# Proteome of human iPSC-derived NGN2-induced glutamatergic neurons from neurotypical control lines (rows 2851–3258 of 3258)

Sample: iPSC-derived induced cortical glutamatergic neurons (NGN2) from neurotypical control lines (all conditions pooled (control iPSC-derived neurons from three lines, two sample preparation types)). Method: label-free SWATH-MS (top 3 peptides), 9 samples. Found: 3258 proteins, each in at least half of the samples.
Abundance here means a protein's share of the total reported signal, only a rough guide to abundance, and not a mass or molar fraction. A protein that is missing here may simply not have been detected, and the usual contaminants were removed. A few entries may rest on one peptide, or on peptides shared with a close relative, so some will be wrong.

Symbol,Accession,Protein,Share (ppm),Found in
COX7A2L,O14548,"Cytochrome c oxidase subunit 7A2-like, mitochondrial",24,9/9
CAPG,P40121,Macrophage-capping protein,24,9/9
SYNJ2BP,P57105,Synaptojanin-2-binding protein,24,9/9
PPP3CC,P48454,Serine/threonine-protein phosphatase 2B catalytic subunit gamma isoform,24,9/9
FAM114A2,Q9NRY5,Protein FAM114A2,24,9/9
MINPP1,Q9UNW1,Multiple inositol polyphosphate phosphatase 1,24,9/9
DDX52,Q9Y2R4,Probable ATP-dependent RNA helicase DDX52,24,9/9
FHL3,Q13643,Four and a half LIM domains protein 3,24,9/9
CSNK1D,P48730,Casein kinase I isoform delta,24,9/9
LUZP1,Q86V48,Leucine zipper protein 1,24,9/9
MOCS2,O96007,Molybdopterin synthase catalytic subunit,24,9/9
CSNK1E,P49674,Casein kinase I isoform epsilon,24,9/9
BROX,Q5VW32,BRO1 domain-containing protein BROX,24,9/9
NOL11,Q9H8H0,Nucleolar protein 11,24,9/9
ITGA5,P08648,Integrin alpha-5,24,9/9
GINS3,Q9BRX5,DNA replication complex GINS protein PSF3,24,9/9
PANK4,Q9NVE7,4'-phosphopantetheine phosphatase,24,9/9
SNRPB2,P08579,U2 small nuclear ribonucleoprotein B'',24,9/9
MIA3,Q5JRA6,Transport and Golgi organization protein 1 homolog,23,9/9
ITFG1,Q8TB96,T-cell immunomodulatory protein,23,9/9
SMYD5,Q6GMV2,Protein-lysine N-trimethyltransferase SMYD5,23,9/9
IRF2BP2,Q7Z5L9,Interferon regulatory factor 2-binding protein 2,23,9/9
BCR,P11274,Breakpoint cluster region protein,23,9/9
GID8,Q9NWU2,Glucose-induced degradation protein 8 homolog,23,9/9
MSMO1,Q15800,Methylsterol monooxygenase 1,23,9/9
DIRAS1,O95057,GTP-binding protein Di-Ras1,23,9/9
CXCR4,P61073,C-X-C chemokine receptor type 4,23,9/9
NFYB,P25208,Nuclear transcription factor Y subunit beta,23,9/9
INF2,Q27J81,Inverted formin-2,23,9/9
PPP1R21,Q6ZMI0,Protein phosphatase 1 regulatory subunit 21,23,9/9
EHMT2,Q96KQ7,Histone-lysine N-methyltransferase EHMT2,23,9/9
PEX11B,O96011,Peroxisomal membrane protein 11B,23,9/9
COIL,P38432,Coilin,23,9/9
TMED1,Q13445,Transmembrane emp24 domain-containing protein 1,22,9/9
PUS1,Q9Y606,Pseudouridylate synthase 1 homolog,22,9/9
NR2F1,P10589,COUP transcription factor 1,22,9/9
QTRT2,Q9H974,Queuine tRNA-ribosyltransferase accessory subunit 2,22,9/9
NOP16,Q9Y3C1,Nucleolar protein 16,22,9/9
UBASH3B,Q8TF42,Ubiquitin-associated and SH3 domain-containing protein B,22,9/9
PSME3IP1,Q9GZU8,PSME3-interacting protein,22,9/9
NUBP2,Q9Y5Y2,Cytosolic Fe-S cluster assembly factor NUBP2,22,9/9
WASF2,Q9Y6W5,Actin-binding protein WASF2,22,9/9
VAMP3,Q15836,Vesicle-associated membrane protein 3,22,9/9
TRMT1,Q9NXH9,tRNA (guanine(26)-N(2))-dimethyltransferase,22,9/9
FRG1,Q14331,Protein FRG1,22,9/9
YTHDF2,Q9Y5A9,YTH domain-containing family protein 2,22,9/9
SLC39A14,Q15043,Metal cation symporter ZIP14,22,9/9
PDXDC1,Q6P996,Pyridoxal-dependent decarboxylase domain-containing protein 1,22,9/9
ACBD3,Q9H3P7,Golgi resident protein GCP60,22,9/9
RNF214,Q8ND24,RING finger protein 214,22,9/9
CPPED1,Q9BRF8,Serine/threonine-protein phosphatase CPPED1,22,9/9
NPM3,O75607,Nucleoplasmin-3,22,9/9
EML1,O00423,Echinoderm microtubule-associated protein-like 1,22,9/9
ADI1,Q9BV57,Acireductone dioxygenase,22,9/9
PON2,Q15165,Serum paraoxonase/arylesterase 2,22,9/9
SIRT1,Q96EB6,NAD-dependent protein deacetylase sirtuin-1,22,9/9
CTSA,P10619,Lysosomal protective protein,22,9/9
HEATR3,Q7Z4Q2,HEAT repeat-containing protein 3,22,9/9
PRIM2,P49643,DNA primase large subunit,22,9/9
COA6,Q5JTJ3,Cytochrome c oxidase assembly factor 6 homolog,22,9/9
LTN1,O94822,E3 ubiquitin-protein ligase listerin,22,9/9
RUNDC3B,Q96NL0,RUN domain-containing protein 3B,22,9/9
SSR3,Q9UNL2,Translocon-associated protein subunit gamma,21,9/9
PLEKHA6,Q9Y2H5,Pleckstrin homology domain-containing family A member 6,21,9/9
MTA3,Q9BTC8,Metastasis-associated protein MTA3,21,9/9
UBE4B,O95155,Ubiquitin conjugation factor E4 B,21,9/9
LIPA,P38571,Lysosomal acid lipase/cholesteryl ester hydrolase,21,9/9
PIGT,Q969N2,GPI-anchor transamidase component PIGT,21,9/9
IFT25,Q9Y547,Intraflagellar transport protein 25 homolog,21,9/9
UBE4A,Q14139,Ubiquitin conjugation factor E4 A,21,9/9
WDR46,O15213,WD repeat-containing protein 46,21,9/9
NOP53,Q9NZM5,Ribosome biogenesis protein NOP53,21,9/9
SYN2,Q92777,Synapsin-2,21,9/9
GTF2F1,P35269,General transcription factor IIF subunit 1,21,9/9
GPC2,Q8N158,Glypican-2,21,9/9
RSRC2,Q7L4I2,Arginine/serine-rich coiled-coil protein 2,21,9/9
PBRM1,Q86U86,Protein polybromo-1,21,9/9
SERPINB6,P35237,Serpin B6,21,9/9
NVL,O15381,Nuclear valosin-containing protein-like,21,9/9
BRSK2,Q8IWQ3,Serine/threonine-protein kinase BRSK2,21,9/9
AGA,P20933,N(4)-(beta-N-acetylglucosaminyl)-L-asparaginase,21,9/9
STRN4,Q9NRL3,Striatin-4,21,9/9
EDC3,Q96F86,Enhancer of mRNA-decapping protein 3,21,9/9
CNOT10,Q9H9A5,CCR4-NOT transcription complex subunit 10,21,9/9
CKS1B,P61024,Cyclin-dependent kinases regulatory subunit 1,21,9/9
ATP2B4,P23634,Plasma membrane calcium-transporting ATPase 4,21,9/9
ARSF,P54793,Arylsulfatase F,21,9/9
NDUFAF3,Q9BU61,NADH dehydrogenase [ubiquinone] 1 alpha subcomplex assembly factor 3,21,9/9
BGN,P21810,Biglycan,20,9/9
PLXNA1,Q9UIW2,Plexin-A1,20,9/9
SH3BGRL2,Q9UJC5,SH3 domain-binding glutamic acid-rich-like protein 2,20,9/9
HPDL,Q96IR7,4-hydroxyphenylpyruvate dioxygenase-like protein,20,9/9
AKR1C2,P52895,Aldo-keto reductase family 1 member C2,20,9/9
SORBS1,Q9BX66,Sorbin and SH3 domain-containing protein 1,20,9/9
DDX19A,Q9NUU7,ATP-dependent RNA helicase DDX19A,20,9/9
SIRT3,Q9NTG7,"NAD-dependent protein deacetylase sirtuin-3, mitochondrial",20,9/9
FMNL2,Q96PY5,Formin-like protein 2,20,9/9
SCPEP1,Q9HB40,Retinoid-inducible serine carboxypeptidase,20,9/9
NKIRAS2,Q9NYR9,NF-kappa-B inhibitor-interacting Ras-like protein 2,20,9/9
TATDN1,Q6P1N9,Deoxyribonuclease TATDN1,20,9/9
GOLPH3,Q9H4A6,Golgi phosphoprotein 3,20,9/9
OGFOD1,Q8N543,Prolyl 3-hydroxylase OGFOD1,20,9/9
MRPL16,Q9NX20,Large ribosomal subunit protein uL16m,20,9/9
ARID2,Q68CP9,AT-rich interactive domain-containing protein 2,20,9/9
HYPK,Q9NX55,Huntingtin-interacting protein K,20,9/9
TRUB1,Q8WWH5,Pseudouridylate synthase TRUB1,20,9/9
NGDN,Q8NEJ9,Neuroguidin,20,9/9
TFAP2B,Q92481,Transcription factor AP-2-beta,20,9/9
MAIP1,Q8WWC4,"m-AAA protease-interacting protein 1, mitochondrial",20,9/9
MED4,Q9NPJ6,Mediator of RNA polymerase II transcription subunit 4,20,9/9
CYRIA,Q9H0Q0,CYFIP-related Rac1 interactor A,20,9/9
CUSTOS,Q96C57,Protein CUSTOS,19,9/9
PLK1,P53350,Serine/threonine-protein kinase PLK1,19,9/9
NOL4L,Q96MY1,Nucleolar protein 4-like,19,9/9
LGMN,Q99538,Legumain,19,9/9
AGL,P35573,Glycogen debranching enzyme,19,9/9
NAA40,Q86UY6,N-alpha-acetyltransferase 40,19,9/9
RBM28,Q9NW13,RNA-binding protein 28,19,9/9
RIMOC1,A6NDU8,RAB7A-interacting MON1-CCZ1 complex subunit 1,19,9/9
SALL2,Q9Y467,Sal-like protein 2,19,9/9
AAGAB,Q6PD74,Alpha- and gamma-adaptin-binding protein p34,19,9/9
DNTTIP2,Q5QJE6,Deoxynucleotidyltransferase terminal-interacting protein 2,19,9/9
CHD7,Q9P2D1,Chromodomain-helicase-DNA-binding protein 7,19,9/9
RP2,O75695,Protein XRP2,19,9/9
FAM162A,Q96A26,Protein FAM162A,19,9/9
TBC1D4,O60343,TBC1 domain family member 4,19,9/9
SNX9,Q9Y5X1,Sorting nexin-9,19,9/9
RNF20,Q5VTR2,E3 ubiquitin-protein ligase BRE1A,19,9/9
SCD5,Q86SK9,Stearoyl-CoA desaturase 5,19,9/9
LPP,Q93052,Lipoma-preferred partner,19,9/9
COMMD6,Q7Z4G1,COMM domain-containing protein 6,19,9/9
MAVS,Q7Z434,Mitochondrial antiviral-signaling protein,19,9/9
RUFY1,Q96T51,RUN and FYVE domain-containing protein 1,19,9/9
NELFCD,Q8IXH7,Negative elongation factor C/D,19,9/9
PTPN9,P43378,Tyrosine-protein phosphatase non-receptor type 9,19,9/9
GPATCH4,Q5T3I0,G patch domain-containing protein 4,19,9/9
PTPRS,Q13332,Receptor-type tyrosine-protein phosphatase S,19,9/9
PAAF1,Q9BRP4,Proteasomal ATPase-associated factor 1,19,9/9
UNK,Q9C0B0,RING finger protein unkempt homolog,19,9/9
BABAM2,Q9NXR7,BRISC and BRCA1-A complex member 2,19,9/9
AKT3,Q9Y243,RAC-gamma serine/threonine-protein kinase,19,9/9
RRP15,Q9Y3B9,RRP15-like protein,19,9/9
AKT1,P31749,RAC-alpha serine/threonine-protein kinase,19,9/9
TRIM25,Q14258,E3 ubiquitin/ISG15 ligase TRIM25,18,9/9
DNAJB2,P25686,DnaJ homolog subfamily B member 2,18,9/9
SDC2,P34741,Syndecan-2,18,9/9
PARG,Q86W56,Poly(ADP-ribose) glycohydrolase,18,9/9
PAXX,Q9BUH6,Protein PAXX,18,9/9
ANK3,Q12955,Ankyrin-3,18,9/9
VKORC1L1,Q8N0U8,Vitamin K epoxide reductase complex subunit 1-like protein 1,18,9/9
PSMG2,Q969U7,Proteasome assembly chaperone 2,18,9/9
DCAF13,Q9NV06,DDB1- and CUL4-associated factor 13,18,9/9
TMEM245,Q9H330,Transmembrane protein 245,18,9/9
TMEM167A,Q8TBQ9,Protein kish-A,18,9/9
MAPKAPK2,P49137,MAP kinase-activated protein kinase 2,18,9/9
DHTKD1,Q96HY7,2-oxoadipate dehydrogenase complex component E1,18,9/9
SMN1,Q16637,Survival motor neuron protein,18,9/9
RAD50,Q92878,DNA repair protein RAD50,18,9/9
MPHOSPH10,O00566,U3 small nucleolar ribonucleoprotein protein MPP10,18,9/9
NELFB,Q8WX92,Negative elongation factor B,18,9/9
RBM19,Q9Y4C8,Probable RNA-binding protein 19,18,9/9
EFHD2,Q96C19,EF-hand domain-containing protein D2,18,9/9
DDX3Y,O15523,ATP-dependent RNA helicase DDX3Y,18,9/9
PRKAG1,P54619,5'-AMP-activated protein kinase subunit gamma-1,18,9/9
SMAP,O00193,Small acidic protein,18,9/9
KPNA1,P52294,Importin subunit alpha-5,18,9/9
CREG1,O75629,Protein CREG1,18,9/9
MPG,P29372,DNA-3-methyladenine glycosylase,18,9/9
GINS1,Q14691,DNA replication complex GINS protein PSF1,18,9/9
ASF1B,Q9NVP2,Histone chaperone ASF1B,18,9/9
NUDCD3,Q8IVD9,NudC domain-containing protein 3,18,9/9
PDCD4,Q53EL6,Programmed cell death protein 4,17,9/9
OSBPL5,Q9H0X9,Oxysterol-binding protein-related protein 5,17,9/9
CDC40,O60508,Pre-mRNA-processing factor 17,17,9/9
CCDC88A,Q3V6T2,Girdin,17,9/9
GNE,Q9Y223,Bifunctional UDP-N-acetylglucosamine 2-epimerase/N-acetylmannosamine kinase,17,9/9
ACTR1B,P42025,Beta-centractin,17,9/9
SLC16A3,O15427,Monocarboxylate transporter 4,17,9/9
KIF4A,O95239,Chromosome-associated kinesin KIF4A,17,9/9
MOV10,Q9HCE1,Helicase MOV-10,17,9/9
TTF2,Q9UNY4,Transcription termination factor 2,17,9/9
ISLR2,Q6UXK2,Immunoglobulin superfamily containing leucine-rich repeat protein 2,17,9/9
ASF1A,Q9Y294,Histone chaperone ASF1A,17,9/9
RCOR1,Q9UKL0,REST corepressor 1,17,9/9
MAD1L1,Q9Y6D9,Mitotic spindle assembly checkpoint protein MAD1,17,9/9
MRPL23,Q16540,Large ribosomal subunit protein uL23m,17,9/9
AKAP8,O43823,A-kinase anchor protein 8,17,9/9
OSBP,P22059,Oxysterol-binding protein 1,17,9/9
POLD3,Q15054,DNA polymerase delta subunit 3,17,9/9
NOC3L,Q8WTT2,Nucleolar complex protein 3 homolog,16,9/9
DNAJC13,O75165,DnaJ homolog subfamily C member 13,16,9/9
PXDN,Q92626,Peroxidasin homolog,16,9/9
RBM26,Q5T8P6,RNA-binding protein 26,16,9/9
MED20,Q9H944,Mediator of RNA polymerase II transcription subunit 20,16,9/9
BAG3,O95817,BAG family molecular chaperone regulator 3,16,9/9
RNF25,Q96BH1,E3 ubiquitin-protein ligase RNF25,16,9/9
CDK11B,P21127,Cyclin-dependent kinase 11B,16,9/9
STXBP3,O00186,Syntaxin-binding protein 3,16,9/9
ROCK1,Q13464,Rho-associated protein kinase 1,16,9/9
TMEM41A,Q96HV5,Transmembrane protein 41A,16,9/9
SYNE2,Q8WXH0,Nesprin-2,16,9/9
RIC8A,Q9NPQ8,Chaperone Ric-8A,16,9/9
MGST2,Q99735,Microsomal glutathione S-transferase 2,16,9/9
HECTD3,Q5T447,E3 ubiquitin-protein ligase HECTD3,16,9/9
ARHGAP28,Q9P2N2,Rho GTPase-activating protein 28,15,9/9
FANCD2,Q9BXW9,Fanconi anemia group D2 protein,15,9/9
ARHGEF2,Q92974,Rho guanine nucleotide exchange factor 2,15,9/9
RBM5,P52756,RNA-binding protein 5,15,9/9
OSBPL11,Q9BXB4,Oxysterol-binding protein-related protein 11,15,9/9
DCUN1D5,Q9BTE7,DCN1-like protein 5,15,9/9
SKIC2,Q15477,Superkiller complex protein 2,15,9/9
TRIM24,O15164,Transcription intermediary factor 1-alpha,15,9/9
NMD3,Q96D46,60S ribosomal export protein NMD3,15,9/9
RABL6,Q3YEC7,Rab-like protein 6,15,9/9
MED24,O75448,Mediator of RNA polymerase II transcription subunit 24,15,9/9
PI4K2A,Q9BTU6,Phosphatidylinositol 4-kinase type 2-alpha,15,9/9
NME4,O00746,"Nucleoside diphosphate kinase, mitochondrial",15,9/9
COL6A3,P12111,Collagen alpha-3(VI) chain,15,9/9
CWC22,Q9HCG8,Pre-mRNA-splicing factor CWC22 homolog,15,9/9
SH3KBP1,Q96B97,SH3 domain-containing kinase-binding protein 1,15,9/9
CNOT11,Q9UKZ1,CCR4-NOT transcription complex subunit 11,15,9/9
TK1,P04183,"Thymidine kinase, cytosolic",15,9/9
GTF3C5,Q9Y5Q8,General transcription factor 3C polypeptide 5,15,9/9
SUPT4H1,P63272,Transcription elongation factor SPT4,15,9/9
MALT1,Q9UDY8,Mucosa-associated lymphoid tissue lymphoma translocation protein 1,15,9/9
H1-3,P16402,Histone H1.3,14,9/9
INPP4B,O15327,Inositol polyphosphate 4-phosphatase type II,14,9/9
CDK4,P11802,Cyclin-dependent kinase 4,14,9/9
PRIM1,P49642,DNA primase small subunit,14,9/9
BPGM,P07738,Bisphosphoglycerate mutase,14,9/9
STIM1,Q13586,Stromal interaction molecule 1,14,9/9
PPP2R5C,Q13362,Serine/threonine-protein phosphatase 2A 56 kDa regulatory subunit gamma isoform,14,9/9
CAST,P20810,Calpastatin,14,9/9
KDM2A,Q9Y2K7,Lysine-specific demethylase 2A,14,9/9
MTFP1,Q9UDX5,Mitochondrial fission process protein 1,14,9/9
LARP4B,Q92615,La-related protein 4B,14,9/9
PPP1R8,Q12972,Nuclear inhibitor of protein phosphatase 1,14,9/9
PRKCE,Q02156,Protein kinase C epsilon type,14,9/9
SLC5A3,P53794,Sodium/myo-inositol cotransporter,14,9/9
RPL36A,P83881,Large ribosomal subunit protein eL42,14,9/9
SHPK,Q9UHJ6,Sedoheptulokinase,14,9/9
BRAT1,Q6PJG6,Integrator complex assembly factor BRAT1,14,9/9
KANK2,Q63ZY3,KN motif and ankyrin repeat domain-containing protein 2,14,9/9
ZC3H18,Q86VM9,Zinc finger CCCH domain-containing protein 18,14,9/9
BAG2,O95816,BAG family molecular chaperone regulator 2,14,9/9
TMEM214,Q6NUQ4,Transmembrane protein 214,14,9/9
MAN2A1,Q16706,Alpha-mannosidase 2,14,9/9
MON2,Q7Z3U7,Protein MON2 homolog,13,9/9
WDR11,Q9BZH6,WD repeat-containing protein 11,13,9/9
SYAP1,Q96A49,Synapse-associated protein 1,13,9/9
TRMT11,Q7Z4G4,tRNA (guanine(10)-N(2))-methyltransferase TRMT11,13,9/9
RRAS2,P62070,Ras-related protein R-Ras2,13,9/9
THOC5,Q13769,THO complex subunit 5,13,9/9
PPFIA1,Q13136,Liprin-alpha-1,13,9/9
DSP,P15924,Desmoplakin,13,9/9
MBD3,O95983,Methyl-CpG-binding domain protein 3,13,9/9
TRAF2,Q12933,TNF receptor-associated factor 2,13,9/9
GNPNAT1,Q96EK6,Glucosamine 6-phosphate N-acetyltransferase,13,9/9
MRE11,P49959,Double-strand break repair protein MRE11,13,9/9
NOSIP,Q9Y314,Nitric oxide synthase-interacting protein,13,9/9
PTRH2,Q9Y3E5,"Peptidyl-tRNA hydrolase 2, mitochondrial",13,9/9
COL6A2,P12110,Collagen alpha-2(VI) chain,13,9/9
LAMA1,P25391,Laminin subunit alpha-1,13,9/9
EXOSC3,Q9NQT5,Exosome complex component RRP40,13,9/9
DMAP1,Q9NPF5,DNA methyltransferase 1-associated protein 1,13,9/9
KNOP1,Q1ED39,Lysine-rich nucleolar protein 1,13,9/9
RCL1,Q9Y2P8,RNA 3'-terminal phosphate cyclase-like protein,13,9/9
NTMT1,Q9BV86,N-terminal Xaa-Pro-Lys N-methyltransferase 1,13,9/9
PHIP,Q8WWQ0,PH-interacting protein,13,9/9
GPX7,Q96SL4,Glutathione peroxidase 7,13,9/9
MFAP1,P55081,Microfibrillar-associated protein 1,12,9/9
MYLK,Q15746,"Myosin light chain kinase, smooth muscle",12,9/9
ANAPC4,Q9UJX5,Anaphase-promoting complex subunit 4,12,9/9
HMGN2,P05204,Non-histone chromosomal protein HMG-17,12,9/9
WTAP,Q15007,Pre-mRNA-splicing regulator WTAP,12,9/9
NLRP2,Q9NX02,"NACHT, LRR and PYD domains-containing protein 2",12,9/9
GALM,Q96C23,Galactose mutarotase,12,9/9
TSPAN6,O43657,Tetraspanin-6,12,9/9
CWC15,Q9P013,Spliceosome-associated protein CWC15 homolog,12,9/9
ARAP1,Q96P48,"Arf-GAP with Rho-GAP domain, ANK repeat and PH domain-containing protein 1",12,9/9
PANX1,Q96RD7,Pannexin-1,12,9/9
HAUS6,Q7Z4H7,HAUS augmin-like complex subunit 6,12,9/9
FBLL1,A6NHQ2,RNA 2'-O-methyltransferase FBLL1,12,9/9
CCDC86,Q9H6F5,Coiled-coil domain-containing protein 86,12,9/9
P3H3,Q8IVL6,Prolyl 3-hydroxylase 3,12,9/9
ACOX1,Q15067,Peroxisomal acyl-coenzyme A oxidase 1,12,9/9
PBK,Q96KB5,Lymphokine-activated killer T-cell-originated protein kinase,12,9/9
FNDC3A,Q9Y2H6,Fibronectin type-III domain-containing protein 3A,12,9/9
FRY,Q5TBA9,Protein furry homolog,12,9/9
RBM27,Q9P2N5,RNA-binding protein 27,11,9/9
GALNT1,Q10472,Polypeptide N-acetylgalactosaminyltransferase 1,11,9/9
PDLIM1,O00151,PDZ and LIM domain protein 1,11,9/9
TTI1,O43156,TELO2-interacting protein 1 homolog,11,9/9
VPS25,Q9BRG1,Vacuolar protein-sorting-associated protein 25,11,9/9
TMEM119,Q4V9L6,Transmembrane protein 119,11,9/9
KIF23,Q02241,Kinesin-like protein KIF23,11,9/9
ERLIN1,O75477,Erlin-1,11,9/9
EXOSC1,Q9Y3B2,Exosome complex component CSL4,11,9/9
GYS1,P13807,"Glycogen [starch] synthase, muscle",11,9/9
GATAD2B,Q8WXI9,Transcriptional repressor p66-beta,11,9/9
SOX9,P48436,Transcription factor SOX-9,11,9/9
PIH1D1,Q9NWS0,PIH1 domain-containing protein 1,11,9/9
CUL4A,Q13619,Cullin-4A,11,9/9
DCTD,P32321,Deoxycytidylate deaminase,11,9/9
SELENOF,O60613,Selenoprotein F,11,9/9
RIOK2,Q9BVS4,Serine/threonine-protein kinase RIO2,11,9/9
PYCR2,Q96C36,Pyrroline-5-carboxylate reductase 2,11,9/9
POLR2H,P52434,"DNA-directed RNA polymerases I, II, and III subunit RPABC3",11,9/9
UTP15,Q8TED0,U3 small nucleolar RNA-associated protein 15 homolog,11,9/9
ACSS3,Q9H6R3,"Acyl-CoA synthetase short-chain family member 3, mitochondrial",11,9/9
NFKB1,P19838,Nuclear factor NF-kappa-B p105 subunit,10,9/9
PLCD1,P51178,"1-phosphatidylinositol 4,5-bisphosphate phosphodiesterase delta-1",10,9/9
ICAM1,P05362,Intercellular adhesion molecule 1,10,9/9
PREPL,Q4J6C6,Prolyl endopeptidase-like,10,9/9
GPNMB,Q14956,Transmembrane glycoprotein NMB,9.9,9/9
SDAD1,Q9NVU7,Protein SDA1 homolog,9.7,9/9
MRPL21,Q7Z2W9,Large ribosomal subunit protein bL21m,9.7,9/9
PPAN,Q9NQ55,Suppressor of SWI4 1 homolog,9.7,9/9
SLC5A6,Q9Y289,Sodium-dependent multivitamin transporter,9.7,9/9
C8orf33,Q9H7E9,UPF0488 protein C8orf33,9.5,9/9
INTS13,Q9NVM9,Integrator complex subunit 13,9.4,9/9
PPFIBP1,Q86W92,Liprin-beta-1,9.4,9/9
AHDC1,Q5TGY3,Transcription factor Gibbin,9.4,9/9
COASY,Q13057,Bifunctional coenzyme A synthase,9.3,9/9
PEX19,P40855,Peroxisomal biogenesis factor 19,9.2,9/9
DIMT1,Q9UNQ2,Dimethyladenosine transferase,9.2,9/9
TBL2,Q9Y4P3,Transducin beta-like protein 2,9.2,9/9
ROR2,Q01974,Tyrosine-protein kinase transmembrane receptor ROR2,9.1,9/9
ITGA6,P23229,Integrin alpha-6,9.1,9/9
PURB,Q96QR8,Transcriptional regulator protein Pur-beta,9.1,9/9
MDK,P21741,Midkine,9,9/9
PPP1R10,Q96QC0,Serine/threonine-protein phosphatase 1 regulatory subunit 10,9,9/9
P3H4,Q92791,Endoplasmic reticulum protein SC65,9,9/9
FAHD2A,Q96GK7,"Oxaloacetate tautomerase FAHD2A, mitochondrial",9,9/9
KLHL14,Q9P2G3,Kelch-like protein 14,8.9,9/9
ACAD9,Q9H845,"Complex I assembly factor ACAD9, mitochondrial",8.8,9/9
AHCTF1,Q8WYP5,Protein ELYS,8.7,9/9
ATAD2,Q6PL18,ATPase family AAA domain-containing protein 2,8.6,9/9
SLC1A3,P43003,Excitatory amino acid transporter 1,8.5,9/9
CHEK1,O14757,Serine/threonine-protein kinase Chk1,8.5,9/9
NDUFAF4,Q9P032,NADH dehydrogenase [ubiquinone] 1 alpha subcomplex assembly factor 4,8.5,9/9
S100A8,P05109,Protein S100-A8,8.4,9/9
ERI1,Q8IV48,3'-5' exoribonuclease 1,8.4,9/9
RB1,P06400,Retinoblastoma-associated protein,8.2,9/9
C5orf22,Q49AR2,UPF0489 protein C5orf22,8.1,9/9
CLPTM1L,Q96KA5,Lipid scramblase CLPTM1L,8.1,9/9
L1TD1,Q5T7N2,LINE-1 type transposase domain-containing protein 1,8.1,9/9
MUSTN1,Q8IVN3,Musculoskeletal embryonic nuclear protein 1,8,9/9
CNOT2,Q9NZN8,CCR4-NOT transcription complex subunit 2,7.9,9/9
ZC3H4,Q9UPT8,Zinc finger CCCH domain-containing protein 4,7.7,9/9
ERBIN,Q96RT1,Erbin,7.7,9/9
SOAT1,P35610,Sterol O-acyltransferase 1,7.7,9/9
ASS1,P00966,Argininosuccinate synthase,7.7,9/9
MORF4L1,Q9UBU8,Mortality factor 4-like protein 1,7.5,9/9
TBC1D15,Q8TC07,TBC1 domain family member 15,7.4,9/9
DYNC2H1,Q8NCM8,Cytoplasmic dynein 2 heavy chain 1,7.2,9/9
CD74,P04233,HLA class II histocompatibility antigen gamma chain,7.2,9/9
NSD2,O96028,Histone-lysine N-methyltransferase NSD2,7,9/9
PPP4R3A,Q6IN85,Serine/threonine-protein phosphatase 4 regulatory subunit 3A,6.9,9/9
AAR2,Q9Y312,Protein AAR2 homolog,6.8,9/9
NBAS,A2RRP1,NBAS subunit of NRZ tethering complex,6.7,9/9
KIF22,Q14807,Kinesin-like protein KIF22,6.7,9/9
IMPA2,O14732,Inositol monophosphatase 2,6.6,9/9
COL4A2,P08572,Collagen alpha-2(IV) chain,6.5,9/9
PPP2R1B,P30154,Serine/threonine-protein phosphatase 2A 65 kDa regulatory subunit A beta isoform,6.4,9/9
VPS45,Q9NRW7,Vacuolar protein sorting-associated protein 45,6.4,9/9
BPTF,Q12830,Nucleosome-remodeling factor subunit BPTF,6.2,9/9
KCTD1,Q719H9,BTB/POZ domain-containing protein KCTD1,6.2,9/9
AK4,P27144,"Adenylate kinase 4, mitochondrial",6.1,9/9
CASP6,P55212,Caspase-6,6,9/9
AURKB,Q96GD4,Aurora kinase B,6,9/9
SSBP2,P81877,Single-stranded DNA-binding protein 2,5.9,9/9
CDH6,P55285,Cadherin-6,5.9,9/9
BCL9,O00512,B-cell CLL/lymphoma 9 protein,5.9,9/9
PNKP,Q96T60,Bifunctional polynucleotide phosphatase/kinase,5.8,9/9
PHAX,Q9H814,Phosphorylated adapter RNA export protein,5.6,9/9
P4HA2,O15460,Prolyl 4-hydroxylase subunit alpha-2,5.5,9/9
YBX3,P16989,Y-box-binding protein 3,5.4,9/9
FCF1,Q9Y324,rRNA-processing protein FCF1 homolog,5.4,9/9
KNTC1,P50748,Kinetochore-associated protein 1,5.2,9/9
ROMO1,P60602,Reactive oxygen species modulator 1,5.2,9/9
ORC5,O43913,Origin recognition complex subunit 5,5.1,9/9
LRRFIP1,Q32MZ4,Leucine-rich repeat flightless-interacting protein 1,5,9/9
RPRD2,Q5VT52,Regulation of nuclear pre-mRNA domain-containing protein 2,4.9,9/9
SAAL1,Q96ER3,Protein SAAL1,4.8,9/9
POLR2I,P36954,DNA-directed RNA polymerase II subunit RPB9,4.7,9/9
MFN1,Q8IWA4,Mitofusin-1,4.7,9/9
MED23,Q9ULK4,Mediator of RNA polymerase II transcription subunit 23,4.6,9/9
AFAP1L2,Q8N4X5,Actin filament-associated protein 1-like 2,4.5,9/9
PCLAF,Q15004,PCNA-associated factor,4.2,9/9
CCNB1,P14635,G2/mitotic-specific cyclin-B1,4.1,9/9
STAG2,Q8N3U4,Cohesin subunit SA-2,4.1,9/9
RBBP5,Q15291,Retinoblastoma-binding protein 5,3.9,9/9
PRORP,O15091,Mitochondrial ribonuclease P catalytic subunit,3.8,9/9
SSNA1,O43805,Microtubule nucleation factor SSNA1,3.7,9/9
DPYD,Q12882,Dihydropyrimidine dehydrogenase [NADP(+)],3.7,9/9
STON2,Q8WXE9,Stonin-2,3.7,9/9
CIZ1,Q9ULV3,Cip1-interacting zinc finger protein,3.6,9/9
DOCK1,Q14185,Dedicator of cytokinesis protein 1,3.6,9/9
S100B,P04271,Protein S100-B,3.5,9/9
C6orf163,Q5TEZ5,Uncharacterized protein C6orf163,3.4,9/9
AQR,O60306,RNA helicase aquarius,3.3,9/9
DDX54,Q8TDD1,ATP-dependent RNA helicase DDX54,2.7,9/9
TIMM17A,Q99595,Mitochondrial import inner membrane translocase subunit Tim17-A,2.3,9/9
LARP4,Q71RC2,La-related protein 4,2.3,9/9
RPS6KA1,Q15418,Ribosomal protein S6 kinase alpha-1,2,9/9
TUBGCP2,Q9BSJ2,Gamma-tubulin complex component 2,1.9,9/9
MRPS35,P82673,Small ribosomal subunit protein mS35,0.17,8/9